Macaca mulatta C14H11orf91, CD59 glycoprotein [A0A1D5RK97]

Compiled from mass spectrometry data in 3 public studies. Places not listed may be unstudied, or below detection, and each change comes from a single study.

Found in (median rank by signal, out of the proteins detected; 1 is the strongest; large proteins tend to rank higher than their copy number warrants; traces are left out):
  lung: no. 190 of 6200 (1 study)
  uterus: no. 190 of 4800 (1 study)
  pituitary gland: no. 240 of 7200 (1 study)
  seminal plasma: no. 120 of 1600 (1 study)
  cecum: no. 250 of 6500 (1 study)
  thyroid gland: no. 230 of 5000 (1 study)
  carotid artery: no. 220 of 4500 (1 study)
  ovary: no. 220 of 4400 (1 study)
  hypothalamus: no. 270 of 6100 (1 study)
  femoral artery: no. 210 of 3500 (1 study)
  thymus: no. 310 of 6800 (1 study)
  fallopian tube: no. 300 of 6400 (1 study)
  hippocampus: no. 300 of 5800 (1 study)
  femoral vein: no. 240 of 3300 (1 study)
  superior temporal gyrus: no. 350 of 6000 (1 study)
  stomach: no. 380 of 6600 (1 study)
  aortic arch: no. 340 of 4800 (1 study)
  supramarginal gyrus: no. 380 of 6200 (1 study)
  ileocecum: no. 360 of 5300 (1 study)
  kidney: no. 400 of 5900 (1 study)
  frontal pole: no. 410 of 6000 (1 study)
  adrenal gland: no. 520 of 7100 (1 study)
  duodenum: no. 480 of 5900 (1 study)
  spleen: no. 560 of 6400 (1 study)
  pancreas: no. 570 of 5300 (1 study)
  facial skin: no. 480 of 3400 (1 study)
  skin of back: no. 740 of 5300 (1 study)
  skeletal muscle: no. 510 of 2000 (1 study)
  heart: no. 850 of 3300 (1 study)
  liver: no. 1200 of 4900 (1 study)

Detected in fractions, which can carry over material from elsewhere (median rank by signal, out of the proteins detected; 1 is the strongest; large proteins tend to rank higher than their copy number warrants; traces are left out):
  amniotic fluid, depleted of abundant proteins: no. 290 of 1300 (1 study)

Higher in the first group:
  elderly (23-27 years) vs juvenile (3 years) [aortic arch of female rhesus macaques]: 2.5× (n=4)